# Mycobacterium tuberculosis espD – ESX-1 secretion-associated protein EspD [P9WJD5]

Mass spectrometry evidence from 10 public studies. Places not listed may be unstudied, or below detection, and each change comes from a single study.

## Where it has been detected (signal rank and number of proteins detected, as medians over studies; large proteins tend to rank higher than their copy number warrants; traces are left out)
* cultured cells [#520 of 2100 (9 studies, middle half 460 to 1100)]

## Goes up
* acid stress pH 4.5 vs pH 6.5, in cell lysate of Mycobacterium tuberculosis clinical isolate S169 cultures: 1.7x (n=3)

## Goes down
* corramycin (0.125x MIC, 5 d) vs DMSO, in Mycobacterium tuberculosis H37Ra cells grown in 7H9 medium with OADC: 2.8x (n=4)
* acid stress pH 4.5 vs pH 6.5, in culture filtrate of Mycobacterium tuberculosis clinical isolate S169 cultures: 1.9x (n=3)